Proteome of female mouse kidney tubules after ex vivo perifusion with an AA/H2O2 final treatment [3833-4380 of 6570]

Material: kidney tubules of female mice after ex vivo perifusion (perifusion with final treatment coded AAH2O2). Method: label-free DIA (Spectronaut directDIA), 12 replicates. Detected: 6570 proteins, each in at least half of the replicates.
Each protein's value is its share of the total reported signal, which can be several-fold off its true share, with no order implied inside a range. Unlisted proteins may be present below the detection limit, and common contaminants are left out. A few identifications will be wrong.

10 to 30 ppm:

| Symbol | Protein name |
| --- | --- |
| Abcb1b | ATP-dependent translocase ABCB1 |
| Adcy6 | Adenylate cyclase type 6 |
| Aldh1a7 | Aldehyde dehydrogenase, cytosolic 1 |
| Alg3 | Dol-P-Man:Man(5)GlcNAc(2)-PP-Dol alpha-1,3-mannosyltransferase |
| Als2 | Alsin |
| Aoah | Acyloxyacyl hydrolase |
| Armc6 | Armadillo repeat-containing protein 6 |
| Atp2a3 | Sarcoplasmic/endoplasmic reticulum calcium ATPase 3 |
| B4galt1 | Beta-1,4-galactosyltransferase 1 |
| Bcar1 | Breast cancer anti-estrogen resistance protein 1 |
| Bcr | Breakpoint cluster region protein |
| Cdc26 | Anaphase-promoting complex subunit CDC26 |
| Cdkn2c | Cyclin-dependent kinase 4 inhibitor C |
| Cetn3 | Centrin-3 |
| Cfap20 | Cilia- and flagella-associated protein 20 |
| Cfh | Complement factor H |
| Clcn4 | H(+)/Cl(-) exchange transporter 4 |
| Cog1 | Conserved oligomeric Golgi complex subunit 1 |
| Cog6 | Conserved oligomeric Golgi complex subunit 6 |
| Cpeb3 | Cytoplasmic polyadenylation element-binding protein 3 |
| Crnkl1 | Crooked neck-like protein 1 |
| Cyfip2 | Cytoplasmic FMR1-interacting protein 2 |
| Dip2a | Disco-interacting protein 2 homolog A |
| Dtd2 | D-aminoacyl-tRNA deacylase 2 |
| Dusp23 | Dual specificity protein phosphatase 23 |
| Eif2b4 | Translation initiation factor eIF2B subunit delta |
| Elovl7 | Very long chain fatty acid elongase 7 |
| Epn3 | Epsin-3 |
| Esam | Endothelial cell-selective adhesion molecule |
| Fam241b | Protein FAM241B |
| Fbxo6 | F-box only protein 6 |
| Fgf1 | Fibroblast growth factor 1 |
| Golph3 | Golgi phosphoprotein 3 |
| Gorasp1 | Golgi reassembly-stacking protein 1 |
| Gpr107 | Protein GPR107 |
| Gtpbp3 | 5-taurinomethyluridine-[tRNA] synthase subunit GTPB3, mitochondrial |
| H2-K1 | H-2 class I histocompatibility antigen, K-B alpha chain |
| Hmox2 | Heme oxygenase 2 |
| Hnrnph1 | Heterogeneous nuclear ribonucleoprotein H |
| Ikbkb | Inhibitor of nuclear factor kappa-B kinase subunit beta |
| Iqsec2 | IQ motif and SEC7 domain-containing protein 2 |
| Isg15 | Ubiquitin-like protein ISG15 |
| Itfg1 | T-cell immunomodulatory protein |
| Itgb8 | Integrin beta-8 |
| Kif1b | Kinesin-like protein KIF1B |
| Larp1 | La-related protein 1 |
| Lrrc1 | Leucine-rich repeat-containing protein 1 |
| Map2k3 | Dual specificity mitogen-activated protein kinase kinase 3 |
| Mgam | Maltase-glucoamylase |
| Morf4l1 | Mortality factor 4-like protein 1 |
| Mrm1 | rRNA methyltransferase 1, mitochondrial |
| Mrrf | Ribosome-recycling factor, mitochondrial |
| Mtatp6 | ATP synthase F(0) complex subunit a |
| Mtmr1 | Phosphatidylinositol-3-phosphate phosphatase MTMR1 |
| Naa16 | N-alpha-acetyltransferase 16, NatA auxiliary subunit |
| Ncbp3 | Nuclear cap-binding protein subunit 3 |
| Nhsl3 | NHS-like protein 3 |
| Nop2 | 28S rRNA (cytosine-C(5))-methyltransferase |
| Nudt16l1 | Tudor-interacting repair regulator protein |
| Nufip2 | FMR1-interacting protein NUFIP2 |
| Nup50 | Nuclear pore complex protein Nup50 |
| P3h2 | Prolyl 3-hydroxylase 2 |
| Parn | Poly(A)-specific ribonuclease PARN |
| Parp3 | Protein mono-ADP-ribosyltransferase PARP3 |
| Pbxip1 | Pre-B-cell leukemia transcription factor-interacting protein 1 |
| Pcif1 | mRNA (2'-O-methyladenosine-N(6)-)-methyltransferase |
| Pde12 | 2',5'-phosphodiesterase 12 |
| Pdgfrb | Platelet-derived growth factor receptor beta |
| Pdpk1 | 3-phosphoinositide-dependent protein kinase 1 |
| Phrf1 | PHD and RING finger domain-containing protein 1 |
| Pik3cb | Phosphatidylinositol 4,5-bisphosphate 3-kinase catalytic subunit beta isoform |
| Pip4p1 | Type 1 phosphatidylinositol 4,5-bisphosphate 4-phosphatase |
| Pla2g15 | Lysosomal phospholipase A and acyltransferase |
| Plcb3 | 1-phosphatidylinositol 4,5-bisphosphate phosphodiesterase beta-3 |
| Plcg2 | 1-phosphatidylinositol 4,5-bisphosphate phosphodiesterase gamma-2 |
| Pllp | Plasmolipin |
| Ppig | Peptidyl-prolyl cis-trans isomerase G |
| Ppm1k | Protein phosphatase Mn(2+)-dependent 1K |
| Ppt2 | Lysosomal thioesterase PPT2 |
| Prkaca | cAMP-dependent protein kinase catalytic subunit alpha |
| Q8BN57 | Protein C3orf33 homolog |
| Q91Z58 | Uncharacterized protein C6orf132 homolog |
| Rab27b | Ras-related protein Rab-27B |
| Rassf8 | Ras association domain-containing protein 8 |
| Raver1 | Ribonucleoprotein PTB-binding 1 |
| Rbm15 | RNA-binding protein 15 |
| Rft1 | Man(5)GlcNAc(2)-PP-dolichol translocation protein RFT1 |
| Rnf114 | E3 ubiquitin-protein ligase RNF114 |
| Scfd2 | Sec1 family domain-containing protein 2 |
| Selenoo | Protein adenylyltransferase SelO, mitochondrial |
| Serpina3k | Serine protease inhibitor A3K |
| Serpinb6b | NK13 |
| Sf3b5 | Splicing factor 3B subunit 5 |
| Shtn1 | Shootin-1 |
| Slc13a2 | Solute carrier family 13 member 2 |
| Slc25a44 | Solute carrier family 25 member 44 |
| Slc25a46 | Mitochondrial outer membrane protein SLC25A46 |
| Slc34a3 | Sodium-dependent phosphate transport protein 2C |
| Slc38a10 | Solute carrier family 38 member 10 |
| Slc4a2 | Anion exchange protein 2 |
| Smpd4 | Sphingomyelin phosphodiesterase 4 |
| Snap47 | Synaptosomal-associated protein 47 |
| Snx15 | Sorting nexin-15 |
| Sorl1 | Sortilin-related receptor |
| Spata31e2 | RIKEN cDNA 4931408C20 gene |
| Src | Proto-oncogene tyrosine-protein kinase Src |
| Stard5 | StAR-related lipid transfer protein 5 |
| Synj1 | Synaptojanin-1 |
| Tapbpl | Tapasin-related protein |
| Tbcd | Tubulin-specific chaperone D |
| Timm17a | Mitochondrial import inner membrane translocase subunit Tim17-A |
| Tnpo3 | Transportin-3 |
| Tpp2 | Tripeptidyl-peptidase 2 |
| Trim2 | Tripartite motif-containing protein 2 |
| Trim56 | E3 ubiquitin-protein ligase TRIM56 |
| Tsc22d1 | TSC22 domain family protein 1 |
| Tstd1 | Thiosulfate sulfurtransferase (rhodanese)-like domain containing 1 |
| Ttc7b | Tetratricopeptide repeat protein 7B |
| Txndc15 | Thioredoxin domain-containing protein 15 |
| Usp15 | Ubiquitin carboxyl-terminal hydrolase 15 |
| Vps50 | Syndetin |
| Vrk1 | Serine/threonine-protein kinase VRK1 |
| Vti1b | Vesicle transport through interaction with t-SNAREs homolog 1B |
| Wtap | Pre-mRNA-splicing regulator WTAP |
| Yif1a | Protein YIF1A |
| Znfx1 | NFX1-type zinc finger-containing protein 1 |
| Znrd2 | Protein ZNRD2 |

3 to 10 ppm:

| Gene | Name |
| --- | --- |
| Abca13 | ATP-binding cassette sub-family A member 13 |
| Abcc1 | Multidrug resistance-associated protein 1 |
| Abi1 | Abl interactor 1 |
| Abi2 | Abl interactor 2 |
| Abl2 | Tyrosine-protein kinase ABL2 |
| Actg2 | Actin, gamma-enteric smooth muscle |
| Adam17 | Disintegrin and metalloproteinase domain-containing protein 17 |
| Adck5 | Uncharacterized aarF domain-containing protein kinase 5 |
| Adgrg1 | Adhesion G-protein coupled receptor G1 |
| Agpat2 | 1-acyl-sn-glycerol-3-phosphate acyltransferase beta |
| Ahsa2 | Activator of 90 kDa heat shock protein ATPase homolog 2 |
| Aip | AH receptor-interacting protein |
| Aldh3b1 | Aldehyde dehydrogenase family 3 member B1 |
| Alg11 | GDP-Man:Man(3)GlcNAc(2)-PP-Dol alpha-1,2-mannosyltransferase |
| Anapc1 | Anaphase-promoting complex subunit 1 |
| Ank2 | Ankyrin-2 |
| Ankrd28 | Serine/threonine-protein phosphatase 6 regulatory ankyrin repeat subunit A |
| Anks1a | Ankyrin repeat and SAM domain-containing protein 1A |
| Anxa13 | Annexin A13 |
| Ap1s3 | AP-1 complex subunit sigma-3 |
| Apba3 | Amyloid-beta A4 precursor protein-binding family A member 3 |
| Aqr | RNA helicase aquarius |
| Arfgap3 | ADP-ribosylation factor GTPase-activating protein 3 |
| Arg2 | Arginase-2, mitochondrial |
| Asrgl1 | Isoaspartyl peptidase/L-asparaginase |
| Ate1 | Arginyl-tRNA--protein transferase 1 |
| Atp11c | Phospholipid-transporting ATPase 11C |
| Atp6ap1 | V-type proton ATPase subunit S1 |
| Atp6v0a2 | V-type proton ATPase 116 kDa subunit a 2 |
| Atp6v0c | V-type proton ATPase 16 kDa proteolipid subunit c |
| Atp9b | Probable phospholipid-transporting ATPase IIB |
| Atxn2 | Ataxin-2 |
| Bacc1 | BPTF-associated chromatin complex component 1 |
| Bak1 | Bcl-2 homologous antagonist/killer |
| Bcl2 | Apoptosis regulator Bcl-2 |
| Bco2 | Carotenoid-cleaving dioxygenase, mitochondrial |
| Bmi1 | Polycomb complex protein BMI-1 |
| Bpgm | Bisphosphoglycerate mutase |
| Brd4 | Bromodomain-containing protein 4 |
| Bzw2 | eIF5-mimic protein 1 |
| C1galt1 | Glycoprotein-N-acetylgalactosamine 3-beta-galactosyltransferase 1 |
| Cad | Multifunctional protein CAD |
| Camlg | Guided entry of tail-anchored proteins factor CAMLG |
| Cars1 | Cysteine--tRNA ligase, cytoplasmic |
| Cbx5 | Chromobox protein homolog 5 |
| Cc2d1b | Coiled-coil and C2 domain-containing protein 1B |
| Ccar2 | Cell cycle and apoptosis regulator protein 2 |
| Ccdc43 | Coiled-coil domain-containing protein 43 |
| Cd34 | Hematopoietic progenitor cell antigen CD34 |
| Cd38 | ADP-ribosyl cyclase/cyclic ADP-ribose hydrolase 1 |
| Cdadc1 | Cytidine and dCMP deaminase domain-containing protein 1 |
| Cdc42bpa | Serine/threonine-protein kinase MRCK alpha |
| Cdc42bpg | Serine/threonine-protein kinase MRCK gamma |
| Cdk5rap2 | CDK5 regulatory subunit-associated protein 2 |
| Ceacam2 | Cell adhesion molecule CEACAM2 |
| Celf1 | CUGBP Elav-like family member 1 |
| Cenpa | Histone H3-like centromeric protein A |
| Cep170b | Centrosomal protein of 170 kDa protein B |
| Chd5 | Chromodomain-helicase-DNA-binding protein 5 |
| Chkb | Choline/ethanolamine kinase |
| Chlsn | Cholesin |
| Chmp4c | Charged multivesicular body protein 4c |
| Chmp6 | Charged multivesicular body protein 6 |
| Ciao1 | Probable cytosolic iron-sulfur protein assembly protein CIAO1 |
| Ciao2b | Cytosolic iron-sulfur assembly component 2B |
| Ciao3 | Cytosolic iron-sulfur assembly component 3 |
| Cib1 | Calcium and integrin-binding protein 1 |
| Clasp1 | CLIP-associating protein 1 |
| Clcn3 | H(+)/Cl(-) exchange transporter 3 |
| Cldnd1 | Claudin domain-containing protein 1 |
| Clip1 | CAP-Gly domain-containing linker protein 1 |
| Cnbp | CCHC-type zinc finger nucleic acid binding protein |
| Cnot9 | CCR4-NOT transcription complex subunit 9 |
| Cnp | 2',3'-cyclic-nucleotide 3'-phosphodiesterase |
| Coa6 | Cytochrome c oxidase assembly factor 6 homolog |
| Col5a1 | Collagen alpha-1(V) chain |
| Colgalt1 | Procollagen galactosyltransferase 1 |
| Coq8b | Atypical kinase COQ8B, mitochondrial |
| Cox11 | Cytochrome c oxidase assembly protein COX11, mitochondrial |
| Cox18 | Cytochrome c oxidase assembly protein COX18, mitochondrial |
| Cplx2 | Complexin-2 |
| Cpsf2 | Cleavage and polyadenylation specificity factor subunit 2 |
| Cpsf3 | Cleavage and polyadenylation specificity factor subunit 3 |
| Csnk2a2 | Casein kinase II subunit alpha' |
| Cux1 | Homeobox protein cut-like 1 |
| Cwf19l1 | CWF19-like protein 1 |
| Cyp2a4 | Cytochrome P450 2A4 |
| Cyp2j6 | Cytochrome P450 2J6 |
| Dcaf13 | DDB1- and CUL4-associated factor 13 |
| Dcps | m7GpppX diphosphatase |
| Dcun1d3 | DCN1-like protein 3 |
| Ddo | D-aspartate oxidase |
| Ddx39a | ATP-dependent RNA helicase DDX39A |
| Ddx41 | Probable ATP-dependent RNA helicase DDX41 |
| Ddx56 | Probable ATP-dependent RNA helicase DDX56 |
| Degs1 | Sphingolipid delta(4)-desaturase DES1 |
| Dennd6a | Protein DENND6A |
| Depdc7 | DEP domain-containing protein 7 |
| Dhrs13 | Dehydrogenase/reductase SDR family member 13 |
| Dlg3 | Disks large homolog 3 |
| Dmxl1 | DmX-like protein 1 |
| Dnajb1 | DnaJ homolog subfamily B member 1 |
| Dnajc5 | DnaJ homolog subfamily C member 5 |
| Dnajc9 | DnaJ homolog subfamily C member 9 |
| Dpp9 | Dipeptidyl peptidase 9 |
| Dpyd | Dihydropyrimidine dehydrogenase [NADP(+)] |
| Drosha | Ribonuclease 3 |
| Dsg3 | Desmoglein-3 |
| Dst | Dystonin |
| Dtnbp1 | Dysbindin |
| Eif2b1 | Translation initiation factor eIF2B subunit alpha |
| Eif2b5 | Translation initiation factor eIF2B subunit epsilon |
| Eif4ebp2 | Eukaryotic translation initiation factor 4E-binding protein 2 |
| Eml1 | Echinoderm microtubule-associated protein-like 1 |
| Eml3 | Echinoderm microtubule-associated protein-like 3 |
| Engase | Cytosolic endo-beta-N-acetylglucosaminidase |
| Enpp5 | Ectonucleotide pyrophosphatase/phosphodiesterase family member 5 |
| Entpd2 | Ectonucleoside triphosphate diphosphohydrolase 2 |
| Epn2 | Epsin-2 |
| Ercc2 | General transcription and DNA repair factor IIH helicase subunit XPD |
| Esrp2 | Epithelial splicing regulatory protein 2 |
| Fabp5 | Fatty acid-binding protein 5 |
| Faf1 | FAS-associated factor 1 |
| Fam185a | Protein FAM185A |
| Fam83h | Protein FAM83H |
| Fam91a1 | Protein FAM91A1 |
| Far1 | Fatty acyl-CoA reductase 1 |
| Fcgr2 | Low affinity immunoglobulin gamma Fc region receptor II |
| Fcsk | L-fucose kinase |
| Fen1 | Flap endonuclease 1 |
| Fgd5 | FYVE, RhoGEF and PH domain-containing protein 5 |
| Fn1 | Fibronectin |
| Fpgs | Folylpolyglutamate synthase, mitochondrial |
| Frg1 | Protein FRG1 |
| Frk | Tyrosine-protein kinase FRK |
| Fscn1 | Fascin |
| Fut9 | 4-galactosyl-N-acetylglucosaminide 3-alpha-L-fucosyltransferase 9 |
| Gas6 | Growth arrest-specific protein 6 |
| Gatd1 | Glutamine amidotransferase-like class 1 domain-containing protein 1 |
| Gcc2 | GRIP and coiled-coil domain-containing protein 2 |
| Ggcx | Vitamin K-dependent gamma-carboxylase |
| Ggh | Gamma-glutamyl hydrolase |
| Gigyf2 | GRB10-interacting GYF protein 2 |
| Glrx | Glutaredoxin-1 |
| Gmppb | Mannose-1-phosphate guanylyltransferase catalytic subunit beta |
| Golga1 | Golgin subfamily A member 1 |
| Gpc4 | Glypican-4 |
| Grtp1 | Growth hormone-regulated TBC protein 1 |
| Gtf2b | Transcription initiation factor IIB |
| Gtf2f1 | General transcription factor IIF subunit 1 |
| Gtpbp8 | GTP-binding protein 8 |
| Hbs1l | HBS1-like protein |
| Hcfc2 | Host cell factor 2 |
| Hdac3 | Histone deacetylase 3 |
| Herc4 | Probable E3 ubiquitin-protein ligase HERC4 |
| Herpud1 | Homocysteine-responsive endoplasmic reticulum-resident ubiquitin-like domain member 1 protein |
| Hexim1 | Protein HEXIM1 |
| Higd1a | HIG1 domain family member 1A, mitochondrial |
| Hikeshi | Protein Hikeshi |
| Hook2 | Protein Hook homolog 2 |
| Hpn | Serine protease hepsin |
| Hpx | Hemopexin |
| Hsbp1 | Heat shock factor-binding protein 1 |
| Htatsf1 | 17S U2 SnRNP complex component HTATSF1 |
| Huwe1 | E3 ubiquitin-protein ligase HUWE1 |
| Hycc1 | Hyccin |
| Iap | IgE-binding protein |
| Ier3ip1 | Immediate early response 3-interacting protein 1 |
| Ift22 | Intraflagellar transport protein 22 homolog |
| Ighg2b | Immunoglobulin heavy constant gamma 2B |
| Ildr2 | Immunoglobulin-like domain-containing receptor 2 |
| Itch | E3 ubiquitin-protein ligase Itchy |
| Itsn1 | Intersectin-1 |
| Kazn | Kazrin |
| Kct2 | Keratinocyte-associated transmembrane protein 2 |
| Kiaa0319l | Dyslexia-associated protein KIAA0319-like protein |
| Kif3a | Kinesin-like protein KIF3A |
| Kifbp | KIF-binding protein |
| Klc1 | Kinesin light chain 1 |
| Klhl9 | Kelch-like protein 9 |
| Kyat1 | Kynurenine--oxoglutarate transaminase 1 |
| Lemd2 | LEM domain-containing protein 2 |
| Lmf2 | Lipase maturation factor 2 |
| Lnpk | Endoplasmic reticulum junction formation protein lunapark |
| Lpgat1 | Acyl-CoA:lysophosphatidylglycerol acyltransferase 1 |
| Lpl | Lipoprotein lipase |
| Lrrc40 | Leucine-rich repeat-containing protein 40 |
| Lrrc8a | Volume-regulated anion channel subunit LRRC8A |
| Lrrfip1 | Leucine-rich repeat flightless-interacting protein 1 |
| Lsm4 | U6 snRNA-associated Sm-like protein LSm4 |
| Lztfl1 | Leucine zipper transcription factor-like protein 1 |
| Map1s | Microtubule-associated protein 1S |
| Mcfd2 | Multiple coagulation factor deficiency protein 2 homolog |
| Mcrip2 | MAPK regulated corepressor interacting protein 2 |
| Mettl9 | Protein-L-histidine N-pros-methyltransferase |
| Mfap3l | Microfibrillar-associated protein 3-like |
| Mfsd9 | Major facilitator superfamily domain-containing protein 9 |
| Mgat3 | Beta-1,4-mannosyl-glycoprotein 4-beta-N-acetylglucosaminyltransferase |
| Mib1 | E3 ubiquitin-protein ligase MIB1 |
| Micu3 | Calcium uptake protein 3, mitochondrial |
| Mink1 | Misshapen-like kinase 1 |
| Mogat1 | 2-acylglycerol O-acyltransferase 1 |
| Mon1b | Vacuolar fusion protein MON1 homolog B |
| Mospd2 | Motile sperm domain-containing protein 2 |
| Msmo1 | Methylsterol monooxygenase 1 |
| Mtfmt | Methionyl-tRNA formyltransferase, mitochondrial |
| Mthfd1l | Monofunctional C1-tetrahydrofolate synthase, mitochondrial |
| Mtmr12 | Myotubularin-related protein 12 |
| Mto1 | 5-taurinomethyluridine-[tRNA] synthase subunit MTO1, mitochondrial |
| Mtpap | Poly(A) RNA polymerase, mitochondrial |
| Mug1 | Murinoglobulin-1 |
| Myo1b | Unconventional myosin-Ib |
| Myo5a | Unconventional myosin-Va |
| Naa30 | N-alpha-acetyltransferase 30 |
| Nacc1 | Nucleus accumbens-associated protein 1 |
| Nat2 | Arylamine N-acetyltransferase 2 |
| Ncoa7 | Nuclear receptor coactivator 7 |
| Ncor1 | Nuclear receptor corepressor 1 |
| Ngly1 | Peptide-N(4)-(N-acetyl-beta-glucosaminyl)asparagine amidase |
| Nob1 | RNA-binding protein NOB1 |
| Noc2l | Nucleolar complex protein 2 homolog |
| Npnt | Nephronectin |
| Nub1 | NEDD8 ultimate buster 1 |
| Nudt9 | ADP-ribose pyrophosphatase, mitochondrial |
| Nup37 | Nucleoporin Nup37 |
| Nup54 | Nuclear pore complex protein Nup54 |
| Nup88 | Nuclear pore complex protein Nup88 |
| Ocln | Occludin |
| Os9 | Protein OS-9 |
| Osbpl6 | Oxysterol-binding protein-related protein 6 |
| Otud4 | OTU domain-containing protein 4 |
| Pak4 | Serine/threonine-protein kinase PAK 4 |
| Pank1 | Pantothenate kinase 1 |
| Pank4 | 4'-phosphopantetheine phosphatase |
| Pax8 | Paired box protein Pax-8 |
| Pcmtd1 | Protein-L-isoaspartate O-methyltransferase domain-containing protein 1 |
| Pdcd5 | Programmed cell death protein 5 |
| Pdcl3 | Phosducin-like protein 3 |
| Pdia5 | Protein disulfide-isomerase A5 |
| Pex11b | Peroxisomal membrane protein 11B |
| Pex7 | Peroxisomal targeting signal 2 receptor |
| Pigu | GPI-anchor transamidase component PIGU |
| Pih1d1 | PIH1 domain-containing protein 1 |
| Pkd1l1 | Polycystin-1-like protein 1 |
| Plrg1 | Pleiotropic regulator 1 |
| Pnkd | Probable thioesterase PNKD |
| Pnkp | Bifunctional polynucleotide phosphatase/kinase |
| Pofut2 | GDP-fucose protein O-fucosyltransferase 2 |
| Poglut3 | Protein O-glucosyltransferase 3 |
| Ppm1g | Protein phosphatase 1G |
| Ppp1r11 | E3 ubiquitin-protein ligase PPP1R11 |
| Ppp2r2d | Serine/threonine-protein phosphatase 2A 55 kDa regulatory subunit B delta isoform |
| Ppp2r5e | Serine/threonine-protein phosphatase 2A 56 kDa regulatory subunit epsilon isoform |
| Pptc7 | Protein phosphatase PTC7 homolog |
| Proc | Vitamin K-dependent protein C |
| Prpf3 | U4/U6 small nuclear ribonucleoprotein Prp3 |
| Prr15 | Proline-rich protein 15 |
| Psen1 | Presenilin-1 |
| Psmf1 | Proteasome inhibitor PI31 subunit |
| Ptcd1 | Pentatricopeptide repeat-containing protein 1, mitochondrial |
| Ptcd2 | Pentatricopeptide repeat-containing protein 2, mitochondrial |
| Ptk7 | Inactive tyrosine-protein kinase 7 |
| Ptms | Parathymosin |
| Ptpn13 | Tyrosine-protein phosphatase non-receptor type 13 |
| Ptpn21 | Tyrosine-protein phosphatase non-receptor type 21 |
| Pwp2 | Periodic tryptophan protein 2 homolog |
| Pxk | PX domain-containing protein kinase-like protein |
| Pzp | Pregnancy zone protein |
| Q0VG49 | Uncharacterized protein C15orf61 homolog |
| Q9D7E4 | UPF0449 protein C19orf25 homolog |
| Rab23 | Ras-related protein Rab-23 |
| Rad50 | DNA repair protein RAD50 |
| Rae1 | mRNA export factor |
| Ranbp6 | Ran-binding protein 6 |
| Rapgef3 | Rap guanine nucleotide exchange factor 3 |
| Rbbp5 | Retinoblastoma-binding protein 5 |
| Rbm28 | RNA-binding protein 28 |
| Rbm5 | RNA-binding protein 5 |
| Rbm6 | RNA binding motif protein 6 |
| Rbmxl1 | RNA binding motif protein, X-linked-like-1 |
| Rbp4 | Retinol-binding protein 4 |
| Rcn1 | Reticulocalbin-1 |
| Rcsd1 | CapZ-interacting protein |
| Reg1 | Lithostathine-1 |
| Rela | Transcription factor p65 |
| Rfc5 | Replication factor C subunit 5 |
| Rhbdf2 | Inactive rhomboid protein 2 |
| Rmdn2 | Regulator of microtubule dynamics protein 2 |
| Rnaseh2c | Ribonuclease H2 subunit C |
| Rnf113a1 | Ring finger protein 113A1 |
| Rnf14 | E3 ubiquitin-protein ligase RNF14 |
| Rnf40 | E3 ubiquitin-protein ligase BRE1B |
| Rnf5 | E3 ubiquitin-protein ligase RNF5 |
| Rpa2 | Replication protein A 32 kDa subunit |
| Rps6kb2 | Ribosomal protein S6 kinase beta-2 |
| Rragc | Ras-related GTP-binding protein C |
| Rrm2b | Ribonucleoside-diphosphate reductase subunit M2 B |
| Rwdd4 | RWD domain-containing protein 4 |
| Scaf11 | SR-related CTD-associated factor 11 |
| Sdf2 | Stromal cell-derived factor 2 |
| Sdf2l1 | Stromal cell-derived factor 2-like protein 1 |
| Sdhaf2 | Succinate dehydrogenase assembly factor 2, mitochondrial |
| Sdsl | Serine dehydratase-like |
| Secisbp2 | Selenocysteine insertion sequence-binding protein 2 |
| Selenom | Selenoprotein M |
| Serpinb8 | Serpin B8 |
| Setd3 | Actin-histidine N-methyltransferase |
| Sh2b1 | SH2B adapter protein 1 |
| Sh3glb2 | Endophilin-B2 |
| Sh3yl1 | SH3 domain-containing YSC84-like protein 1 |
| Shroom4 | Protein Shroom4 |
| Skic2 | Superkiller complex protein 2 |
| Slc12a4 | Solute carrier family 12 member 4 |
| Slc12a9 | Solute carrier family 12 member 9 |
| Slc17a5 | Sialin |
| Slc25a28 | Mitoferrin-2 |
| Slc26a11 | Sodium-independent sulfate anion transporter |
| Slc30a7 | Zinc transporter 7 |
| Slc5a3 | Sodium/myo-inositol cotransporter |
| Slc7a5 | Large neutral amino acids transporter small subunit 1 |
| Slc9a6 | Sodium/hydrogen exchanger 6 |
| Slco2a1 | Solute carrier organic anion transporter family member 2A1 |
| Smarca2 | SWI/SNF-related matrix-associated actin-dependent regulator of chromatin subfamily A member 2 |
| Snapin | SNARE-associated protein Snapin |
| Sncg | Gamma-synuclein |
| Snrpb2 | U2 small nuclear ribonucleoprotein B'' |
| Snx21 | Sorting nexin-21 |
| Sod3 | Extracellular superoxide dismutase [Cu-Zn] |
| Spag7 | Sperm-associated antigen 7 |
| Speg | Striated muscle-specific serine/threonine-protein kinase |
| Spp1 | Osteopontin |
| Spryd7 | SPRY domain-containing protein 7 |
| Srpk1 | SRSF protein kinase 1 |
| Srpk2 | SRSF protein kinase 2 |
| Srrm1 | Serine/arginine repetitive matrix protein 1 |
| Ss18 | Protein SSXT |
| St3gal6 | Type 2 lactosamine alpha-2,3-sialyltransferase |
| St6galnac2 | Alpha-N-acetylgalactosaminide alpha-2,6-sialyltransferase 2 |
| Stag1 | Cohesin subunit SA-1 |
| Stat5b | Signal transducer and activator of transcription 5B |
| Stk38 | Serine/threonine-protein kinase 38 |
| Strn | Striatin |
| Stx6 | Syntaxin-6 |
| Stxbp4 | Syntaxin-binding protein 4 |
| Stxbp6 | Syntaxin-binding protein 6 |
| Sumf1 | Formylglycine-generating enzyme |
| Syde1 | Rho GTPase-activating protein SYDE1 |
| Sympk | Symplekin |
| Synrg | Synergin gamma |
| Sypl2 | Synaptophysin-like protein 2 |
| Tacc2 | Transforming acidic coiled-coil-containing protein 2 |
| Tanc2 | Protein TANC2 |
| Tapbp | Tapasin |
| Tasor | Protein TASOR |
| Tbc1d22a | TBC1 domain family member 22A |
| Tbck | TBC domain-containing protein kinase-like protein |
| Tbk1 | Serine/threonine-protein kinase TBK1 |
| Thbd | Thrombomodulin |
| Thoc6 | THO complex subunit 6 homolog |
| Thoc7 | THO complex subunit 7 homolog |
| Thumpd1 | THUMP domain-containing protein 1 |
| Timm23 | Mitochondrial import inner membrane translocase subunit Tim23 |
| Tjp3 | Tight junction protein ZO-3 |
| Tle5 | TLE family member 5 |
| Tm7sf3 | Transmembrane 7 superfamily member 3 |
| Tmem102 | Transmembrane protein 102 |
| Tmem165 | Putative divalent cation/proton antiporter TMEM165 |
| Tmem168 | Transmembrane protein 168 |
| Tmem192 | Transmembrane protein 192 |
| Tmem209 | Transmembrane protein 209 |
| Tmem259 | Membralin |
| Tmx4 | Thioredoxin-related transmembrane protein 4 |
| Tnpo2 | Transportin-2 |
| Tor1a | Torsin-1A |
| Tp53bp2 | Apoptosis-stimulating of p53 protein 2 |
| Tpd52l1 | Tumor protein D53 |
| Tpk1 | Thiamine pyrophosphokinase 1 |
| Trappc11 | Trafficking protein particle complex subunit 11 |
| Triap1 | TP53-regulated inhibitor of apoptosis 1 |
| Trim32 | E3 ubiquitin-protein ligase TRIM32 |
| Trmt1 | tRNA (guanine(26)-N(2))-dimethyltransferase |
| Trmt1l | tRNA (guanine(27)-N(2))-dimethyltransferase |
| Tsc22d2 | TSC22 domain family protein 2 |
| Tspan33 | Tetraspanin-33 |
| Tspan9 | Tetraspanin-9 |
| Tuba1c | Tubulin alpha-1C chain |
| Tvp23b | Golgi apparatus membrane protein TVP23 homolog B |
| Txnl4a | Thioredoxin-like protein 4A |
| Uba5 | Ubiquitin-like modifier-activating enzyme 5 |
| Ube3c | Ubiquitin-protein ligase E3C |
| Ube4a | Ubiquitin conjugation factor E4 A |
| Uchl1 | Ubiquitin carboxyl-terminal hydrolase isozyme L1 |
| Uevld | Ubiquitin-conjugating enzyme E2 variant 3 |
| Unc45a | Protein unc-45 homolog A |
| Upp1 | Uridine phosphorylase 1 |
| Usp33 | Ubiquitin carboxyl-terminal hydrolase 33 |
| Usp47 | Ubiquitin carboxyl-terminal hydrolase 47 |
| Usp9x | Ubiquitin carboxyl-terminal hydrolase 9X |
| Uvrag | UV radiation resistance-associated protein |
| Vipas39 | Spermatogenesis-defective protein 39 homolog |
| Vma22 | Vacuolar ATPase assembly protein VMA22 |
| Vps13d | Vacuolar protein sorting 13D |
| Vps37c | Vacuolar protein sorting-associated protein 37C |
| Vps52 | Vacuolar protein sorting-associated protein 52 homolog |
| Wbp11 | WW domain-binding protein 11 |
| Wdr26 | WD repeat-containing protein 26 |
| Wdr45b | WD repeat domain phosphoinositide-interacting protein 3 |
| Wdr48 | WD repeat-containing protein 48 |
| Wdr5 | WD repeat-containing protein 5 |
| Wdr72 | WD repeat-containing protein 72 |
| Wdr73 | Integrator complex assembly factor WDR73 |
| Xirp2 | Xin actin-binding repeat-containing protein 2 |
| Yipf3 | Protein YIPF3 |
| Ylpm1 | YLP motif-containing protein 1 |
| Zc3h11a | Zinc finger CCCH domain-containing protein 11A |
| Zfand3 | AN1-type zinc finger protein 3 |
| Zhx3 | Zinc fingers and homeoboxes protein 3 |
| Znf22 | Zinc finger protein 22 |
| Znf592 | Zinc finger protein 592 |
| Zranb2 | Zinc finger Ran-binding domain-containing protein 2 |
| Zswim8 | Zinc finger SWIM domain-containing protein 8 |